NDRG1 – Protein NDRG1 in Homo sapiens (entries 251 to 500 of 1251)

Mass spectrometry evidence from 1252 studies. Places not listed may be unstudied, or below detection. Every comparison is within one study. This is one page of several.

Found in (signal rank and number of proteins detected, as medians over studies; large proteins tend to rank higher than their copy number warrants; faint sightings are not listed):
• EOL-1 cells	no. 1200 of 5900 (1 study)
• trophectoderm stem cells	no. 880 of 3000 (1 study)
• internal thoracic artery endothelial cells	no. 890 of 3000 (1 study)
• right atrium	no. 1200 of 5200 (2 studies, 1100 to 1300)
• Huh7 cells	no. 1400 of 7300 (10 studies, middle half 1100 to 2800)
• colorectal tumor	no. 1000 of 4000 (5 studies, 440 to 1300)
• anterior lens capsule	no. 1200 of 5500 (1 study)
• DLD-1 cells	no. 1500 of 8900 (3 studies, 710 to 5100)
• entorhinal cortex	no. 1100 of 4800 (1 study)
• WI-38 cells	no. 820 of 2500 (1 study)
• olfactory neuroepithelial cells	no. 890 of 2900 (1 study)
• myoblasts (Homo sapiens with Zika virus)	no. 940 of 3300 (1 study)
• sural nerve	no. 500 of 920 (1 study)
• hippocampal graft (Homo sapiens with Mus musculus)	no. 1400 of 7600 (1 study)
• LN-18 cells	no. 790 of 2300 (1 study)
• synovial membrane	no. 1400 of 7000 (1 study)
• QH cells	no. 990 of 3500 (1 study)
• HT-1080 cells	no. 1200 of 5000 (5 studies, 320 to 2200)
• lung microvascular endothelial cells	no. 1100 of 4600 (1 study)
• brown adipocytes	no. 930 of 3100 (1 study)
• EGI-1 cells	no. 1300 of 5800 (1 study)
• LS180 cells	no. 1800 of 11000 (1 study)
• Merkel cell carcinoma xenograft tumor (Homo sapiens with Mus musculus)	no. 1800 of 11000 (1 study)
• MV4-11 cells	no. 1400 of 6300 (6 studies, 790 to 2300)
• peripheral blood leukocytes	no. 1100 of 4100 (1 study)
• low-density neutrophils	no. 970 of 3200 (1 study)
• intervertebral disc (Homo sapiens with Mycobacterium tuberculosis)	no. 630 of 1400 (1 study)
• A549-ACE2 cells (Homo sapiens with Severe acute respiratory syndrome-related coronavirus)	no. 1300 of 5700 (1 study)
• adrenal medulla	no. 840 of 2400 (1 study)
• CD4+CCR6+ T cells	no. 1200 of 5000 (1 study)
• Panc 10.05 cells	no. 1300 of 5500 (1 study)
• endothelial cells	no. 1100 of 4300 (1 study)
• thyroid	no. 750 of 1900 (1 study)
• CD3+ T cells	no. 960 of 3100 (1 study)
• ML-2 cells	no. 1300 of 5800 (1 study)
• skeletal muscle myotubes	no. 1000 of 3400 (2 studies, 790 to 1200)
• OKF6/TERT1 cells	no. 1100 of 4100 (1 study)
• HaCaT cells	no. 1100 of 3900 (7 studies, 580 to 3500)
• MM.1S cells	no. 1300 of 5600 (8 studies, middle half 1000 to 2100)
• cartilage	no. 440 of 620 (1 study)
• CA1 region of hippocampus	no. 1300 of 5300 (1 study)
• pericytes (Homo sapiens with Severe acute respiratory syndrome coronavirus 2)	no. 1400 of 6500 (1 study)
• TT cells	no. 1600 of 8100 (1 study)
• PNT1A cells	no. 1300 of 5300 (1 study)
• carotid atherosclerotic plaque	no. 960 of 3000 (2 studies, 650 to 1300)
• germinal vesicle oocytes	no. 1400 of 6000 (1 study)
• dermal lymphatic endothelial cells	no. 1200 of 4600 (1 study)
• adrenal gland	no. 1400 of 6300 (3 studies, 1300 to 1900)
• epiretinal membrane	no. 600 of 1200 (1 study)
• intracellular in epithelial cells (Pseudomonas aeruginosa with Homo sapiens)	no. 1100 of 4200 (1 study)
• MDA-MB-415 cells	no. 1100 of 4000 (1 study)
• stratum corneum	no. 1000 of 3500 (1 study)
• kidney organoids	no. 1100 of 3800 (2 studies, 650 to 1500)
• CD34+ hematopoietic stem/progenitor cells	no. 1500 of 7000 (1 study)
• BT-549 cells	no. 1500 of 7000 (3 studies, 1400 to 2200)
• iPSC-derived midbrain dopaminergic neurons	no. 1500 of 6800 (2 studies, 1100 to 1800)
• brain endothelial cells	no. 1600 of 8500 (1 study)
• fibroblastic foci	no. 920 of 2700 (1 study)
• breast	no. 1200 of 4200 (4 studies, 900 to 1200)
• perirhinal cortex	no. 1300 of 4900 (1 study)
• iPSC-derived microglia	no. 1500 of 6700 (2 studies, 1400 to 1500)
• HCCLM3 cells	no. 1400 of 5800 (1 study)
• colon submucosa/wall	no. 990 of 3000 (1 study)
• MCF10A cells	no. 1100 of 3400 (11 studies, middle half 580 to 2000)
• HFF-1 cells (Homo sapiens with Monkeypox virus)	no. 990 of 3000 (1 study)
• granulosa cells	no. 1100 of 4000 (4 studies, 850 to 1200)
• left ventricle myocardium	no. 950 of 2700 (2 studies, 680 to 1200)
• hepatic stellate cells	no. 1500 of 6400 (1 study)
• conventional CD4+ T cells	no. 990 of 3000 (1 study)
• uterine fluid	no. 900 of 2400 (1 study)
• HFE cells	no. 750 of 1700 (1 study)
• tonsil	no. 1100 of 3600 (2 studies, 970 to 1200)
• HCT116 cells	no. 1300 of 5400 (32 studies, middle half 960 to 1600)
• peripheral blood AML blasts	no. 1400 of 5500 (1 study)
• Hs 578T cells	no. 1400 of 5600 (2 studies, 960 to 1800)
• tumor	no. 1500 of 6200 (1 study)
• H4 neuroglioma cells	no. 1100 of 3500 (1 study)
• gastric cancer cell lines	no. 1600 of 7500 (1 study)
• KBM-7 cells	no. 1600 of 7500 (1 study)
• NCI-H2030 cells	no. 1300 of 5000 (1 study)
• melanoma	no. 1500 of 6100 (2 studies, 1100 to 1800)
• SW480 cells	no. 1500 of 6500 (7 studies, 540 to 2900)
• LPS141 cells	no. 1500 of 6600 (1 study)
• transplanted colon organoids	no. 1300 of 4700 (1 study)
• skin fibroblasts	no. 1200 of 4100 (9 studies, middle half 650 to 1700)
• glioblastoma	no. 1100 of 3200 (7 studies, 340 to 2000)
• myotubes	no. 1100 of 3500 (2 studies, 880 to 1300)
• monocytes	no. 1000 of 2900 (4 studies, 490 to 1100)
• ascending colon	no. 890 of 2300 (1 study)
• MRC-5 cells	no. 1100 of 3600 (2 studies, 230 to 2000)
• monocyte-derived macrophages	no. 1200 of 4300 (9 studies, middle half 1100 to 1700)
• Hs 766T cells	no. 930 of 2400 (2 studies, 780 to 1100)
• limbal epithelial stem cells	no. 1200 of 4100 (1 study)
• alveoli	no. 720 of 1400 (1 study)
• RPMI-8226 cells	no. 1500 of 6200 (2 studies, 860 to 2200)
• CD4+ CAR-T cells	no. 1400 of 5100 (1 study)
• uterosacral ligament	no. 570 of 870 (1 study)
• MCF-7 cells	no. 1500 of 5900 (20 studies, middle half 1200 to 3200)
• cerebellum	no. 1200 of 3500 (4 studies, 700 to 2300)
• exocrine pancreas parenchyma	no. 970 of 2500 (1 study)
• H226 cells	no. 1100 of 3100 (1 study)
• OVCAR-8 cells	no. 1500 of 6000 (3 studies, 980 to 2400)
• Mono-Mac-6 cells	no. 1500 of 6000 (1 study)
• myoblasts	no. 1000 of 2700 (2 studies, 940 to 1100)
• U-87 MG cells	no. 1400 of 5200 (4 studies, 770 to 1700)
• HFFF2 cells (Homo sapiens with Human betaherpesvirus 5)	no. 1600 of 6800 (1 study)
• QBI-293 cells	no. 1600 of 7000 (1 study)
• primary hepatocytes	no. 1400 of 4900 (3 studies, 1000 to 1900)
• pancreatic tumor epithelium	no. 1100 of 3200 (1 study)
• pancreas	no. 1000 of 2600 (5 studies, 610 to 1100)
• monocyte-derived dendritic cells	no. 920 of 2100 (1 study)
• left ventricle	no. 1400 of 5000 (5 studies, 1200 to 2200)
• amniotic fluid	no. 840 of 1800 (1 study)
• honeycomb cyst airway	no. 1200 of 3500 (1 study)
• anus	no. 1000 of 2600 (1 study)
• Huh7 cells (Homo sapiens with SARS coronavirus)	no. 1600 of 6500 (1 study)
• left atrium	no. 1500 of 5300 (1 study)
• right atrial appendage	no. 1300 of 3900 (1 study)
• Caki-2 cells	no. 1200 of 3300 (1 study)
• lymphoma cell lines	no. 2000 of 9100 (1 study)
• SCC13 cells	no. 1400 of 4400 (1 study)
• luminal progenitor cells	no. 1600 of 5800 (1 study)
• kidney tubular epithelial cells	no. 2000 of 9200 (1 study)
• blood outgrowth endothelial cells	no. 1900 of 8300 (1 study)
• medulloblastoma	no. 1800 of 7700 (2 studies, 1000 to 2600)
• HEK293A cells	no. 1400 of 4400 (1 study)
• pancreatic ductal adenocarcinoma cells	no. 790 of 1400 (1 study)
• 2-cell embryo	no. 1600 of 6100 (1 study)
• U937 cells	no. 1500 of 5400 (6 studies, 770 to 3100)
• AC16 cells (Homo sapiens with Severe acute respiratory syndrome coronavirus 2)	no. 1400 of 4400 (1 study)
• HPAF-II cells	no. 1100 of 2700 (3 studies, 970 to 1400)
• HPNE cells	no. 1500 of 4900 (1 study)
• CD8+ T cells	no. 960 of 2100 (3 studies, 860 to 1100)
• HFE145 cells	no. 1000 of 2400 (1 study)
• iPSC-derived retinal pigment epithelium	no. 1800 of 7600 (1 study)
• prostate cancer cells	no. 1800 of 7100 (3 studies, 450 to 2400)
• skin tumor	no. 1700 of 6500 (1 study)
• B cells	no. 1500 of 4900 (2 studies, 1400 to 1500)
• bone marrow stromal cells	no. 1100 of 2800 (2 studies, 810 to 1500)
• lentoid bodies	no. 2000 of 8700 (1 study)
• pericytes	no. 1700 of 6500 (1 study)
• midbrain organoids	no. 1700 of 6300 (1 study)
• SiHa cells (Homo sapiens with Human papillomavirus type 16)	no. 1300 of 3900 (1 study)
• urothelial tumoroids	no. 1300 of 3800 (1 study)
• olfactory bulb	no. 1200 of 3000 (2 studies, 880 to 1500)
• muscle-tendon tissue	no. 1200 of 3000 (1 study)
• mature monocyte-derived dendritic cells	no. 1300 of 3800 (1 study)
• thymus	no. 1200 of 3100 (1 study)
• OCI-AML5 cells	no. 1700 of 5900 (1 study)
• BEAS-2B cells	no. 1600 of 5100 (2 studies, 1000 to 2100)
• COR-L24 cells	no. 2000 of 8500 (1 study)
• bone marrow leukemic blasts	no. 1000 of 2200 (1 study)
• dermal interstitial fluid	no. 780 of 1300 (1 study)
• T cells	no. 1400 of 3900 (6 studies, 550 to 2700)
• RERF-LC-KJ cells	no. 1300 of 3300 (1 study)
• stem cell-derived islets	no. 1500 of 4700 (1 study)
• adipocytes	no. 1300 of 3700 (2 studies, 810 to 1900)
• heart left ventricle	no. 1400 of 4300 (4 studies, 1000 to 1800)
• NCI-H1650 cells	no. 1300 of 3300 (1 study)
• left atrial appendage	no. 1000 of 2200 (1 study)
• placental villi	no. 1300 of 3200 (1 study)
• HEK293T cells	no. 1700 of 5500 (40 studies, middle half 1100 to 2300)
• hepatocyte-like cells	no. 1300 of 3300 (1 study)
• colorectal cancer organoids	no. 1500 of 4600 (4 studies, 360 to 2800)
• A549-hACE2 cells	no. 1900 of 6700 (1 study)
• placental villi (Homo sapiens with Zika virus)	no. 1300 of 3200 (1 study)
• pancreatic stellate cells	no. 1500 of 4200 (1 study)
• intervertebral disc	no. 850 of 1400 (1 study)
• HepaRG cells	no. 1100 of 2200 (3 studies, 1000 to 1500)
• RPTEC/TERT1 cells	no. 1300 of 3300 (2 studies, 960 to 1700)
• LX-2 cells	no. 2000 of 7300 (2 studies, 1700 to 2200)
• LNCaP-abl cells	no. 1000 of 1900 (1 study)
• liver	no. 1600 of 4700 (20 studies, middle half 1200 to 1900)
• exocrine pancreas	no. 1800 of 5800 (2 studies, 1600 to 1900)
• cholangiocytes	no. 2000 of 7500 (1 study)
• LNCaP cells	no. 1600 of 5000 (8 studies, middle half 1300 to 2400)
• coronary artery endothelial cells	no. 1500 of 3900 (4 studies, 1000 to 2700)
• hCMEC/D3 cells	no. 1700 of 5500 (2 studies, 140 to 3300)
• dermis	no. 1200 of 2500 (2 studies, 780 to 1600)
• right ventricle myocardium	no. 1200 of 2600 (1 study)
• placenta	no. 1100 of 2100 (2 studies, 980 to 1200)
• SQ20B cells	no. 1300 of 3200 (1 study)
• aortic endothelial cells	no. 1900 of 6100 (2 studies, 1800 to 1900)
• renal proximal tubular epithelial cells	no. 2100 of 7500 (1 study)
• temporal artery	no. 1500 of 4200 (1 study)
• HK-2 cells	no. 1600 of 4600 (2 studies, 1300 to 1900)
• leukemic stem/progenitor cells	no. 2100 of 7800 (1 study)
• NCI-H292 cells	no. 1800 of 6000 (1 study)
• HCC827 cells	no. 1600 of 4500 (2 studies, 610 to 2600)
• endometrium	no. 1500 of 4000 (1 study)
• pancreatic duct-like organoids	no. 1700 of 5200 (2 studies, 1700 to 1800)
• HFFF-TERT fibroblasts (Homo sapiens with Human betaherpesvirus 5)	no. 2000 of 7000 (2 studies, 980 to 3000)
• interventricular septum	no. 1800 of 5400 (1 study)
• prefrontal cortex	no. 980 of 1600 (3 studies, 800 to 1900)
• olfactory mucosa	no. 1400 of 3300 (1 study)
• hepatocytes	no. 1600 of 4300 (6 studies, 1000 to 1800)
• MM6 cells	no. 1900 of 5900 (1 study)
• PEER cells	no. 1400 of 3400 (1 study)
• bone marrow	no. 1500 of 3800 (2 studies, 910 to 2100)
• A375 cells	no. 1800 of 5600 (14 studies, middle half 1200 to 2200)
• neurons	no. 1900 of 5800 (1 study)
• H1975 cells	no. 1300 of 3000 (1 study)
• U2OS cells	no. 1800 of 5200 (18 studies, middle half 1200 to 2200)
• DKFZ-BT40 cells	no. 1800 of 5600 (1 study)
• proximal colon	no. 970 of 1600 (1 study)
• cervical squamous cell carcinoma cells	no. 2000 of 6300 (1 study)
• alveolar type 2 epithelial cells	no. 1300 of 2600 (1 study)
• testis	no. 1900 of 5700 (1 study)
• peripheral blood leukemia cells	no. 1900 of 5600 (3 studies, 1300 to 2100)
• SGBS preadipocytes	no. 1300 of 2600 (1 study)
• cultured breast cell line	no. 2100 of 6900 (1 study)
• mesenchymal stem cells	no. 1700 of 4800 (4 studies, 1100 to 4300)
• HFFF2 cells	no. 2100 of 6700 (1 study)
• mature scar	no. 940 of 1400 (1 study)
• KURAMOCHI cells	no. 1800 of 5100 (1 study)
• THP-1 macrophages	no. 1700 of 4800 (7 studies, 620 to 3100)
• Caco-2 cells (Homo sapiens with Severe acute respiratory syndrome coronavirus 2)	no. 1800 of 4900 (3 studies, 290 to 2400)
• RMG-1 cells	no. 1300 of 2500 (1 study)
• CCRF-CEM cells	no. 1500 of 3600 (1 study)
• diffuse intrinsic pontine glioma cells	no. 1500 of 3300 (1 study)
• HUVEC	no. 2100 of 6500 (5 studies, 550 to 3100)
• pancreatic tumor stroma	no. 1100 of 1900 (1 study)
• CD34+ bone marrow cells	no. 1600 of 4100 (1 study)
• myospheres	no. 1300 of 2500 (1 study)
• bladder cancer cell lines	no. 1800 of 4900 (1 study)
• urine	no. 1200 of 2300 (3 studies, 850 to 1500)
• iPSC-derived endothelial cells	no. 2100 of 6700 (1 study)
• A375R cells	no. 1900 of 5600 (1 study)
• GAMG cells	no. 2200 of 7000 (2 studies, 1900 to 2400)
• AML blasts	no. 2000 of 5800 (2 studies, 1300 to 2600)
• HMC3 cells	no. 2300 of 8100 (2 studies, 2100 to 2500)
• U1 cells (Homo sapiens with Human immunodeficiency virus 1)	no. 2100 of 6400 (1 study)
• stem cell-derived cardiomyocyte aggregates	no. 1600 of 4000 (1 study)
• A549-hACE2 cells (Homo sapiens with Severe acute respiratory syndrome coronavirus 2)	no. 2100 of 6700 (1 study)
• occipital cortex	no. 1600 of 3800 (1 study)
• bronchoalveolar lavage fluid	no. 1800 of 4600 (1 study)
• HepG2 cells	no. 2000 of 6000 (20 studies, middle half 1700 to 2900)
• cerebral organoids	no. 2100 of 6500 (6 studies, 1100 to 3700)
• outer annulus fibrosus	no. 1000 of 1500 (1 study)
• HFF cells infected with parasites (Toxoplasma gondii with Homo sapiens)	no. 1700 of 4000 (1 study)
• hepatic progenitor cells	no. 1500 of 3400 (1 study)
• umbilical vein endothelial cells	no. 2000 of 5600 (4 studies, 1200 to 3100)
• MKN cells	no. 1200 of 2200 (1 study)
• lung alveoli	no. 1100 of 1700 (1 study)
• mammary epithelial and breast cancer cell lines	no. 1700 of 4300 (1 study)
• KYSE-270 cells	no. 2400 of 8300 (1 study)
• AC16 cells	no. 2100 of 6500 (2 studies, 1800 to 2500)
• 293T cells (Homo sapiens with Severe acute respiratory syndrome coronavirus 2)	no. 2300 of 7600 (1 study)
• SNU-C5 cells (Homo sapiens with Escherichia coli)	no. 2500 of 9100 (1 study)
• MDA-MB-436 cells	no. 1100 of 1600 (1 study)